== Polar metabolites of a vancomycin-intermediate Staphylococcus aureus mutant versus its hVISA parent MM66 ==

This vancomycin-intermediate (VISA) mutant was derived from the clinical hVISA strain MM66 by selection on 3 mg/l vancomycin. Its polar metabolites were compared with the parent's by gas chromatography–mass spectrometry of derivatized extracts. VISA mutants arise in strain-specific ways and usually carry changes in cell wall metabolism that lower susceptibility to vancomycin, a drug that binds the D-Ala-D-Ala termini of peptidoglycan precursors.

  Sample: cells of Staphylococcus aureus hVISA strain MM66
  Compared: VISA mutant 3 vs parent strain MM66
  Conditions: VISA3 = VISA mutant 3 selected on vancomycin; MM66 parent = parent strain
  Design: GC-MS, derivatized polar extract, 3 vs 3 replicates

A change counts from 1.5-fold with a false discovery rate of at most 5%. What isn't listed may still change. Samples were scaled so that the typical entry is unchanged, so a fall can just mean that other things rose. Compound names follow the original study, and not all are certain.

Of 132 compounds tested, 22 were higher and 41 lower in “VISA3” than in “MM66 parent”.

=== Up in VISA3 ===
Glutamine: 6.7-fold, 3/3 agree; MG 12:0: 6.5-fold, 3/3 agree; Cadaverine: 4.5-fold, 3/3 agree; 2-Methylserine: 3.7-fold, 3/3 agree; Ornithine: 3.6-fold, 3/3 agree; Nicotinic acid: 3.4-fold, 3/3 agree; 2-Oxoglutaric acid: 2.7-fold, 3/3 agree; Asparagine: 2.6-fold, 3/3 agree; Threonic acid: 2.4-fold, 3/3 agree; Proline: 2.3-fold, 3/3 agree; Ribose 5-phosphate: 2.3-fold, 3/3 agree; Alanine: 2.2-fold, 3/3 agree; Glucosamine: 2.1-fold, 3/3 agree.
Serine: 2.1-fold, 3/3 agree.

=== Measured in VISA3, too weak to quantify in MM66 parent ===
Galactosamine: 3/3 replicates; GABA: 3/3 replicates; Myristic acid: 3/3 replicates; Sorbitol 6-phosphate: 3/3 replicates; Lauric acid: 3/3 replicates; Hypoxanthine: 3/3 replicates; Inosine: 3/3 replicates; Pyrrole-2-carboxylic acid: 3/3 replicates.

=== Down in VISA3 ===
Ethyl phosphate: 24-fold, 3/3 agree; Mannitol: 14-fold, 3/3 agree; Glycerol: 11-fold, 3/3 agree; Arabitol: 8.6-fold, 3/3 agree; Mannose 6-phosphate: 5.6-fold, 3/3 agree; Glucose: 5.6-fold, 3/3 agree; Glycerophosphoglycerol: 3.6-fold, 3/3 agree; MG 15:0: 3.4-fold, 3/3 agree; Pyruvic acid: 3.4-fold, 3/3 agree; Pentadecanoic acid: 2.9-fold, 3/3 agree; Docosanol: 2.9-fold, 3/3 agree; Fructose 6-phosphate: 2.7-fold, 3/3 agree; Ribitol: 2.6-fold, 3/3 agree; Methyl galactopyranoside: 2.6-fold, 3/3 agree; Glucose 6-phosphate: 2.3-fold, 3/3 agree; Methylhexadecanoic acid: 2.1-fold, 3/3 agree; Eicosanoic acid: 2-fold, 3/3 agree; Uridine: 2-fold, 3/3 agree; Spermidine: 1.9-fold, 3/3 agree; Putrescine: 1.8-fold, 3/3 agree.
Methyltetradecanoic acid: 1.8-fold, 3/3 agree; Glycerol 3-phosphate: 1.8-fold, 3/3 agree; Nonadecanoic acid: 1.7-fold, 3/3 agree; Gluconic acid: 1.7-fold, 3/3 agree; 2-Aminoadipic acid: 1.7-fold, 3/3 agree; beta-Alanine: 1.6-fold, 3/3 agree; Pyrophosphate: 1.6-fold, 3/3 agree; Lactic acid: 1.6-fold, 3/3 agree; Heptadecanoic acid: 1.6-fold, 3/3 agree; Mannitol phosphate: 1.6-fold, 3/3 agree; 2-Hydroxyglutaric acid: 1.6-fold, 3/3 agree; Glycerol 2-phosphate: 1.6-fold, 3/3 agree.

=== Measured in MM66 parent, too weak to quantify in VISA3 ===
N-Acetylglucosylamine: 3/3 replicates; 2-Aminobutyric acid: 3/3 replicates; Methylcytosine: 3/3 replicates; Sorbitol: 3/3 replicates; Xylulose: 3/3 replicates; 11-Octadecenoic acid: 3/3 replicates; Glutaric acid: 3/3 replicates; 4-Hydroxyproline: 3/3 replicates; Galactitol: 3/3 replicates.

Glutamine, ornithine, proline, alanine and cadaverine rise, while mannitol, mannose 6-phosphate and glucose 6-phosphate fall. The mutant also shows marked drops in glycerol, arabitol, ribitol and glycerophosphoglycerol, which are linked to glycerol and polyol metabolism and to teichoic acid and phospholipid building blocks, together with a rise in glucosamine, a peptidoglycan precursor. This mutant was selected independently, so some of these changes may belong to this isolate rather than to the VISA phenotype in general.